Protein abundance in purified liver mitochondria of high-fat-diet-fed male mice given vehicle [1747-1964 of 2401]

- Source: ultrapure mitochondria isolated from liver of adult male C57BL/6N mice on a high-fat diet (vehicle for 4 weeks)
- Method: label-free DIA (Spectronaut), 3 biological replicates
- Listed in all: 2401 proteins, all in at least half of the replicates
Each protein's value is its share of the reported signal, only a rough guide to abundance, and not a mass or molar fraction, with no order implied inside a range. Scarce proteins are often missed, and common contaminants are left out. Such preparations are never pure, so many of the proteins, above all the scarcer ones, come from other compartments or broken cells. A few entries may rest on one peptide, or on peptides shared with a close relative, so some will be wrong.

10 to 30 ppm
- 2310061I04Rik – RIKEN cDNA 2310061I04 gene [B8JJ66]
- Abce1 – ATP-binding cassette sub-family E member 1 [P61222]; usual location: cytoplasm and mitochondrion
- Acly – ATP-citrate synthase [Q91V92]; usual location: cytoplasm and cytosol
- Adipor2 – Adiponectin receptor protein 2 [Q8BQS5]; usual location: cell membrane
- Agt – Angiotensinogen [P11859]; usual location: secreted
- Akr1c13 – Aldo-keto reductase family 1 member C13 [Q8VC28]
- Alg8 – Dolichyl pyrophosphate Glc1Man9GlcNAc2 alpha-1,3-glucosyltransferase [Q6P8H8]; usual location: endoplasmic reticulum
- Amdhd1 – Probable imidazolonepropionase [Q9DBA8]
- Amy2a5 – Pancreatic alpha-amylase 2a5 [P00688]; usual location: secreted and extracellular space
- Apom – Apolipoprotein M [Q9Z1R3]; usual location: secreted
- Aqp1 – Aquaporin-1 [Q02013]; usual location: cell membrane
- Arfgap2 – ADP-ribosylation factor GTPase-activating protein 2 [Q99K28]; usual location: cytoplasm and Golgi
- Arhgdia – Rho GDP-dissociation inhibitor 1 [Q99PT1]; usual location: cytoplasm
- Arpc1b – Actin-related protein 2/3 complex subunit 1B [Q9WV32]; usual location: cytoplasm and cytoskeleton
- Arpc2 – Actin-related protein 2/3 complex subunit 2 [Q9CVB6]; usual location: cytoplasm and cytoskeleton
- Atp6v1a – V-type proton ATPase catalytic subunit A [P50516]; usual location: cytoplasm and cytosol
- Atp6v1b2 – V-type proton ATPase subunit B, brain isoform [P62814]; usual location: apical cell membrane and melanosome
- Atpsckmt – ATP synthase subunit C lysine N-methyltransferase [Q9D1Z3]; usual location: mitochondrion
- B4gat1 – Beta-1,4-glucuronyltransferase 1 [Q8BWP8]; usual location: Golgi
- Bax – Apoptosis regulator BAX [Q07813]; usual location: mitochondrion and cytoplasm
- Bdh2 – Dehydrogenase/reductase SDR family member 6 [Q8JZV9]; usual location: cytoplasm
- Bgn – Biglycan [P28653]; usual location: secreted and extracellular space
- Bpnt2 – Golgi-resident adenosine 3',5'-bisphosphate 3'-phosphatase [Q80V26]; usual location: Golgi
- C1rl – Complement C1r subcomponent-like protein [Q3UZ09]; usual location: secreted
- Ca5b – Carbonic anhydrase 5B, mitochondrial [Q9QZA0]; usual location: mitochondrion
- Cand1 – Cullin-associated NEDD8-dissociated protein 1 [Q6ZQ38]; usual location: cytoplasm and nucleus
- Capza2 – F-actin-capping protein subunit alpha-2 [P47754]
- Capzb – F-actin-capping protein subunit beta [P47757]; usual location: cytoplasm and cytoskeleton
- Ccdc134 – Coiled-coil domain-containing protein 134 [Q8C7V8]; usual location: endoplasmic reticulum and secreted
- Ccdc167 – Coiled-coil domain-containing protein 167 [Q9D162]; usual location: membrane
- Cct5 – T-complex protein 1 subunit epsilon [P80316]; usual location: cytoplasm and cytoskeleton
- Cd82 – CD82 antigen [P40237]; usual location: cell membrane and cytoplasmic vesicle
- Cds2 – Phosphatidate cytidylyltransferase 2 [Q99L43]; usual location: endoplasmic reticulum
- Ces1a – Carboxylic ester hydrolase [E9PYP1]
- Chil3 – Chitinase-like protein 3 [O35744]; usual location: secreted and rough endoplasmic reticulum lumen
- Cideb – Lipid transferase CIDEB [O70303]; usual location: lipid droplet and endoplasmic reticulum
- Ckmt2 – Creatine kinase S-type, mitochondrial [Q6P8J7]; usual location: mitochondrion
- Clic4 – Chloride intracellular channel protein 4 [Q9QYB1]; usual location: cytoplasm and cytoskeleton
- Cmc4 – Cx9C motif-containing protein 4 [Q61908]; usual location: mitochondrion
- Copz1 – Coatomer subunit zeta-1 [P61924]; usual location: cytoplasm and Golgi
- Crip2 – Cysteine-rich protein 2 [Q9DCT8]
- Ctnnd1 – Catenin delta-1 [D3Z2H2]
- Cttn – Src substrate cortactin [Q60598]; usual location: cytoplasm and cytoskeleton
- Cyp2u1 – Cytochrome P450 2U1 [Q9CX98]; usual location: endoplasmic reticulum and microsome membrane
- Cyp39a1 – 24-hydroxycholesterol 7-alpha-hydroxylase [Q9JKJ9]; usual location: endoplasmic reticulum and microsome membrane
- Cyp7a1 – Cytochrome P450 7A1 [Q64505]; usual location: endoplasmic reticulum and microsome membrane
- D2hgdh – D-2-hydroxyglutarate dehydrogenase, mitochondrial [Q8CIM3]; usual location: mitochondrion
- Ddah2/Ddah1 – Putative hydrolase DDAH2 [Q99LD8]; usual location: cytoplasm and mitochondrion
- Ddx1 – ATP-dependent RNA helicase DDX1 [Q91VR5]; usual location: nucleus and cytoplasm
- Dipk2a – Divergent protein kinase domain 2A [Q3USZ8]; usual location: Golgi and cytoplasmic vesicle
- Dlg1 – Disks large homolog 1 [Q811D0]; usual location: cell membrane and basolateral cell membrane
- Dnajc1 – DnaJ homolog subfamily C member 1 [Q61712]; usual location: endoplasmic reticulum and nucleus
- Dnajc25 – DnaJ homolog subfamily C member 25 [A2ALW5]; usual location: membrane
- Dnase2 – Deoxyribonuclease-2-alpha [P56542]; usual location: lysosome
- Drg1 – Developmentally-regulated GTP-binding protein 1 [P32233]; usual location: nucleus and cytoplasm
- Dstn – Destrin [Q9R0P5]
- Dut – Deoxyuridine 5'-triphosphate nucleotidohydrolase [Q9CQ43]; usual location: nucleus
- Dync1h1 – Cytoplasmic dynein 1 heavy chain 1 [Q9JHU4]; usual location: cytoplasm and cytoskeleton
- Ear6 – Ear6 protein [Q923L7]
- Ecm1 – Extracellular matrix protein 1 [Q61508]; usual location: secreted and extracellular space
- Eefsec – Selenocysteine-specific elongation factor [Q9JHW4]; usual location: cytoplasm and nucleus
- Ehd3 – EH domain-containing protein 3 [Q9QXY6]; usual location: recycling endosome membrane and cell membrane
- Eif3c – Eukaryotic translation initiation factor 3 subunit C [Q8R1B4]; usual location: cytoplasm
- Eif4g1 – Eukaryotic translation initiation factor 4 gamma 1 [Q6NZJ6]; usual location: cytoplasm and nucleus
- Emd – Emerin [O08579]; usual location: nucleus
- Epdr1 – Mammalian ependymin-related protein 1 [Q99M71]; usual location: lysosome and secreted
- Epx – Eosinophil peroxidase [P49290]; usual location: cytoplasmic granule
- Ergic3 – Endoplasmic reticulum-Golgi intermediate compartment protein 3 [Q9CQE7]; usual location: endoplasmic reticulum and Golgi
- Erh – Enhancer of rudimentary homolog [P84089]; usual location: nucleus
- Etnppl – Ethanolamine-phosphate phospho-lyase [Q8BWU8]; usual location: mitochondrion
- Exd2 – Exonuclease 3'-5' domain-containing protein 2 [Q8VEG4]; usual location: mitochondrion and nucleus
- Exog – Nuclease EXOG, mitochondrial [Q8C163]; usual location: mitochondrion
- Fam234a – Protein FAM234A [Q8C0Z1]; usual location: membrane
- Fam3c – Protein FAM3C [Q91VU0]; usual location: secreted and cytoplasmic vesicle
- Fastkd5 – FAST kinase domain-containing protein 5, mitochondrial [Q7TMV3]; usual location: mitochondrion
- Fermt2 – Fermitin family homolog 2 [Q8CIB5]; usual location: cytoplasm and cell cortex
- Fitm2 – Acyl-coenzyme A diphosphatase FITM2 [P59266]; usual location: endoplasmic reticulum
- Flot2 – Flotillin-2 [Q60634]; usual location: cell membrane and membrane
- Galc – Galactocerebrosidase [P54818]; usual location: lysosome
- Galk1 – Galactokinase [Q9R0N0]
- Gamt – Guanidinoacetate N-methyltransferase [O35969]; usual location: cell projection and microvillus
- Gatm – Glycine amidinotransferase, mitochondrial [Q9D964]; usual location: mitochondrion
- Gbe1 – 1,4-alpha-glucan-branching enzyme [Q9D6Y9]
- Gde1 – Glycerophosphodiester phosphodiesterase 1 [Q9JL56]; usual location: cell membrane and cytoplasmic vesicle membrane
- Gk – Glycerol kinase [Q64516]; usual location: mitochondrion and nucleus
- Glg1 – Golgi apparatus protein 1 [Q61543]; usual location: cell membrane and Golgi
- Gls – Glutaminase kidney isoform, mitochondrial [D3Z7P3]; usual location: mitochondrion and cytoplasm
- Gm28778 – ORM1-like protein 1 [A0A087WSK7]
- Gm3839 – Glyceraldehyde-3-phosphate dehydrogenase [S4R1W1]
- Gm45808 – Predicted gene 45808 [A0A1B0GSH8]
- Gm4788 – Predicted gene 4788 [E9PUM5]
- Gosr1 – Golgi SNAP receptor complex member 1 [O88630]; usual location: Golgi
- Gspt1 – Eukaryotic peptide chain release factor GTP-binding subunit ERF3A [Q8R050]
- Gstt2 – Glutathione S-transferase theta-2 [Q61133]; usual location: cytoplasm and cytosol
- H1-0 – Histone H1.0 [P10922]; usual location: nucleus and chromosome
- Hal – Histidine ammonia-lyase [P35492]
- Herpud1 – Homocysteine-responsive endoplasmic reticulum-resident ubiquitin-like domain member 1 protein [Q9JJK5]; usual location: endoplasmic reticulum
- Hic2 – Hypermethylated in cancer 2 protein [Q9JLZ6]; usual location: nucleus
- Hk1 – Hexokinase-1 [P17710]; usual location: mitochondrion and cytoplasm
- Hmgb1 – High mobility group protein B1 [P63158]; usual location: nucleus and cytoplasm
- Hnrnpd – Heterogeneous nuclear ribonucleoprotein D0 [Q60668]; usual location: nucleus and cytoplasm
- Hpn – Serine protease hepsin [O35453]; usual location: apical cell membrane and cell membrane
- Hsdl1 – Inactive hydroxysteroid dehydrogenase-like protein 1 [Q8BTX9]; usual location: mitochondrion
- Hspa1b/Hspa1a – Heat shock 70 kDa protein 1B [P17879]; usual location: cytoplasm and cytoskeleton
- Ier3ip1 – Immediate early response 3-interacting protein 1 [Q9CR20]; usual location: endoplasmic reticulum
- Immp2l – Mitochondrial inner membrane protease subunit 2 [Q8BPT6]; usual location: mitochondrion
- Itih2 – Inter-alpha-trypsin inhibitor heavy chain H2 [Q61703]; usual location: secreted
- Jagn1 – Protein jagunal homolog 1 [Q5XKN4]; usual location: endoplasmic reticulum
- Kif13b – Kinesin family member 13B [A0A286YCV9]
- Kpnb1 – Importin subunit beta-1 [P70168]; usual location: cytoplasm and nucleus
- Lima1 – LIM domain and actin-binding protein 1 [Q9ERG0]; usual location: cytoplasm and cell junction
- Lin7c – Protein lin-7 homolog C [O88952]; usual location: cell membrane and basolateral cell membrane
- Lnpk – Endoplasmic reticulum junction formation protein lunapark [Q7TQ95]; usual location: endoplasmic reticulum
- Lrg1 – Leucine-rich HEV glycoprotein [Q91XL1]
- Lyrm2 – LYR motif-containing protein 2 [Q8R033]; usual location: mitochondrion
- M6pr – Cation-dependent mannose-6-phosphate receptor [P24668]; usual location: lysosome
- Macroh2a1 – Core histone macro-H2A.1 [Q9QZQ8]; usual location: nucleus and chromosome
- Marchf6 – E3 ubiquitin-protein ligase MARCHF6 [Q6ZQ89]; usual location: endoplasmic reticulum
- Marcks – Myristoylated alanine-rich C-kinase substrate [P26645]; usual location: cell membrane and cytoplasm
- Mars2 – Methionine--tRNA ligase, mitochondrial [Q499X9]; usual location: mitochondrion
- Mcl1 – Induced myeloid leukemia cell differentiation protein Mcl-1 homolog [P97287]; usual location: membrane and cytoplasm
- Mcur1 – Mitochondrial calcium uniporter regulator 1 [Q9CXD6]; usual location: mitochondrion
- Mdp1 – Magnesium-dependent phosphatase 1 [Q9D967]
- Me2 – NAD-dependent malic enzyme, mitochondrial [Q99KE1]; usual location: mitochondrion
- Metap1d – Methionine aminopeptidase 1D, mitochondrial [Q9CPW9]; usual location: mitochondrion
- Mrm2 – rRNA methyltransferase 2, mitochondrial [Q9CPY0]; usual location: mitochondrion
- Mrpl35 – Large ribosomal subunit protein bL35m [Q9CQL6]; usual location: mitochondrion
- Msrb1 – Methionine-R-sulfoxide reductase B1 [Q9JLC3]; usual location: cytoplasm and nucleus
- Mtrf1 – Peptide chain release factor 1, mitochondrial [Q8K126]; usual location: mitochondrion
- Mtrfr – Mitochondrial translation release factor in rescue [Q80VP5]; usual location: mitochondrion
- Myo18a – Unconventional myosin-XVIIIa [Q9JMH9]; usual location: Golgi and cytoplasm
- Nedd8 – Ubiquitin-like protein NEDD8 [P29595]; usual location: nucleus
- Neu1 – Sialidase-1 [O35657]; usual location: lysosome and cell membrane
- Nfxl1 – Nuclear transcription factor, X-box-binding-like 1 [E9Q8I7]
- Ngp – Neutrophilic granule protein [O08692]; usual location: secreted and cytoplasmic granule
- Nhlrc3 – NHL repeat-containing protein 3 [Q8CCH2]
- Nsun4 – 5-cytosine rRNA methyltransferase NSUN4 [Q9CZ57]; usual location: mitochondrion
- Nt5c3a – Cytosolic 5'-nucleotidase 3A [Q9D020]; usual location: cytoplasm
- Odr4 – Protein odr-4 homolog [Q4PJX1]; usual location: membrane
- Ormdl3 – ORM1-like protein 3 [Q9CPZ6]; usual location: endoplasmic reticulum
- Oxnad1 – Oxidoreductase NAD-binding domain-containing protein 1 [Q8VE38]
- Pcdh1 – Protocadherin 1 [Q8CFX3]
- Pck2 – Phosphoenolpyruvate carboxykinase [GTP], mitochondrial [Q8BH04]; usual location: mitochondrion
- Pdlim5 – PDZ and LIM domain protein 5 [Q8CI51]; usual location: postsynaptic density and presynapse
- Pebp1 – Phosphatidylethanolamine-binding protein 1 [P70296]; usual location: cytoplasm
- Pet100 – Protein PET100 homolog, mitochondrial [P0DJE0]; usual location: membrane and mitochondrion
- Pgap1 – GPI inositol-deacylase [Q3UUQ7]; usual location: endoplasmic reticulum
- Pip4p1 – Type 1 phosphatidylinositol 4,5-bisphosphate 4-phosphatase [Q3TWL2]; usual location: late endosome membrane and lysosome
- Poglut1 – Protein O-glucosyltransferase 1 [Q8BYB9]; usual location: endoplasmic reticulum
- Ppp2cb/Ppp2ca – Serine/threonine-protein phosphatase 2A catalytic subunit beta isoform [P62715]; usual location: cytoplasm and nucleus
- Ppp2r1a – Serine/threonine-protein phosphatase 2A 65 kDa regulatory subunit A alpha isoform [Q76MZ3]; usual location: cytoplasm and nucleus
- Prelp – Prolargin [Q9JK53]; usual location: secreted and extracellular space
- Prorp – Mitochondrial ribonuclease P catalytic subunit [Q8JZY4]; usual location: mitochondrion
- Psma7 – Proteasome subunit alpha type-7 [Q9Z2U0]; usual location: cytoplasm and nucleus
- Ptbp1 – Polypyrimidine tract-binding protein 1 [P17225]; usual location: nucleus
- Ptms – Parathymosin [Q9D0J8]
- Ptpn1 – Tyrosine-protein phosphatase non-receptor type 1 [P35821]; usual location: endoplasmic reticulum
- Q9CRC3 – UPF0235 protein C15orf40 homolog
- Rala – Ras-related protein Ral-A [P63321]; usual location: cell membrane and cleavage furrow
- Ralb – Ras-related protein Ral-B [Q9JIW9]; usual location: cell membrane and midbody
- Ran – GTP-binding nuclear protein Ran [P62827]; usual location: nucleus and cytoplasm
- Retreg3 – Reticulophagy regulator 3 [Q9CQV4]; usual location: endoplasmic reticulum
- Rps23 – Small ribosomal subunit protein uS12 [P62267]; usual location: cytoplasm and cytosol
- Scamp3 – Secretory carrier-associated membrane protein 3 [O35609]; usual location: membrane
- Sec24a – Protein transport protein Sec24A [Q3U2P1]; usual location: cytoplasmic vesicle and copii-coated vesicle membrane
- Sec31a – Protein transport protein Sec31A [Q3UPL0]; usual location: cytoplasm and cytoplasmic vesicle
- Selenbp1 – Methanethiol oxidase [P17563]; usual location: nucleus and cytoplasm
- Selenos – Selenoprotein S [Q9BCZ4]; usual location: endoplasmic reticulum and cytoplasm
- Septin9 – Septin-9 [Q80UG5]; usual location: cytoplasm and cytoskeleton
- Serpind1 – Heparin cofactor 2 [P49182]
- Serping1 – Plasma protease C1 inhibitor [P97290]; usual location: secreted
- Serpinh1 – Serpin H1 [P19324]; usual location: endoplasmic reticulum
- Shc1/Shc2 – SHC-transforming protein 1 [P98083]; usual location: cytoplasm and cell junction
- Sil1 – Nucleotide exchange factor SIL1 [Q9EPK6]; usual location: endoplasmic reticulum
- Sirt4 – NAD-dependent protein lipoamidase sirtuin-4, mitochondrial [Q8R216]; usual location: mitochondrion
- Slc27a4 – Long-chain fatty acid transport protein 4 [Q91VE0]; usual location: endoplasmic reticulum
- Slc38a4 – Sodium-coupled neutral amino acid transporter 4 [Q8R1S9]; usual location: cell membrane and cell projection
- Slc39a14 – Metal cation symporter ZIP14 [Q75N73]; usual location: cell membrane and apical cell membrane
- Slc6a13 – Sodium- and chloride-dependent GABA transporter 2 [P31649]; usual location: cell membrane and basolateral cell membrane
- Slmap – Sarcolemmal membrane-associated protein [Q3URD3]; usual location: cell membrane and sarcolemma
- Smpd1 – Sphingomyelin phosphodiesterase [Q04519]; usual location: lysosome and lipid droplet
- Snap23 – Synaptosomal-associated protein 23 [O09044]; usual location: cell membrane and synapse
- Snap29 – Synaptosomal-associated protein 29 [Q9ERB0]; usual location: cytoplasm and Golgi
- Sptbn1 – Spectrin beta chain, non-erythrocytic 1 [Q62261]; usual location: cytoplasm and cytoskeleton
- Sqstm1 – Sequestosome-1 [Q64337]; usual location: cytoplasmic vesicle and autophagosome
- St3gal1 – CMP-N-acetylneuraminate-beta-galactosamide-alpha-2,3-sialyltransferase 1 [P54751]; usual location: Golgi and secreted
- Stx5 – Syntaxin-5 [Q8K1E0]; usual location: endoplasmic reticulum and Golgi
- Sub1 – Activated RNA polymerase II transcriptional coactivator p15 [P11031]; usual location: nucleus
- Sumf2 – Inactive C-alpha-formylglycine-generating enzyme 2 [Q8BPG6]; usual location: endoplasmic reticulum
- Sumo2/Sumo3 – Small ubiquitin-related modifier 2 [P61957]; usual location: nucleus and pml body
- Tap2 – Antigen peptide transporter 2 [P36371]; usual location: endoplasmic reticulum
- TCAIM – T-cell activation inhibitor, mitochondrial [Q66JZ4]; usual location: mitochondrion
- Tdrkh – Tudor and KH domain-containing protein [Q80VL1]; usual location: cytoplasm and mitochondrion
- Tlcd4 – TLC domain-containing protein 4 [Q8CGF5]; usual location: membrane
- Tmed1 – Transmembrane emp24 domain-containing protein 1 [Q3V009]; usual location: cell membrane and endoplasmic reticulum
- Tmem115 – Transmembrane protein 115 [Q9WUH1]; usual location: Golgi
- Tmem120a – Transmembrane protein 120A [Q8C1E7]; usual location: cell membrane and nucleus
- Tmem223 – Transmembrane protein 223 [Q9CQE2]; usual location: mitochondrion
- Tmem254 – Transmembrane protein 254 [P0DN89]; usual location: membrane
- Tmem43 – Transmembrane protein 43 [Q9DBS1]; usual location: endoplasmic reticulum and nucleus
- Tmx3 – Protein disulfide-isomerase TMX3 [Q8BXZ1]; usual location: endoplasmic reticulum
- Ttc39c – Tetratricopeptide repeat protein 39C [Q8VE09]
- Tubb2a – Tubulin beta-2A chain [Q7TMM9]; usual location: cytoplasm and cytoskeleton
- Ube2l3 – Ubiquitin-conjugating enzyme E2 L3 [P68037]; usual location: nucleus and cytoplasm
- Ube2v1/Ube2v2 – Ubiquitin-conjugating enzyme E2 variant 1 [Q9CZY3]; usual location: nucleus
- Uqcc5 – Ubiquinol-cytochrome c reductase complex assembly factor 5 [Q8C1Q6]; usual location: mitochondrion
- Usp2 – Ubiquitin carboxyl-terminal hydrolase 2 [O88623]; usual location: cytoplasm and perinuclear region
- Vamp8 – Vesicle-associated membrane protein 8 [O70404]; usual location: lysosome and late endosome membrane
- Vmp1 – Vacuole membrane protein 1 [Q99KU0]; usual location: endoplasmic reticulum and cell membrane
- Vps13d – Vacuolar protein sorting 13D [B1ART1]
- Vwa5a – von Willebrand factor A domain-containing protein 5A [Q99KC8]
- Wars2 – Tryptophan--tRNA ligase, mitochondrial [Q9CYK1]; usual location: mitochondrion
- Wdr1 – WD repeat-containing protein 1 [O88342]; usual location: cytoplasm and cytoskeleton
- Xdh – Xanthine dehydrogenase/oxidase [Q00519]; usual location: cytoplasm and peroxisome
- Ykt6 – Synaptobrevin homolog YKT6 [Q9CQW1]; usual location: cytoplasm and cytosol
- Ywhab – 14-3-3 protein beta/alpha [Q9CQV8]; usual location: cytoplasm and melanosome
- Ywhaq – 14-3-3 protein theta [P68254]; usual location: cytoplasm
- Zfpl1 – Zinc finger protein-like 1 [Q9DB43]; usual location: Golgi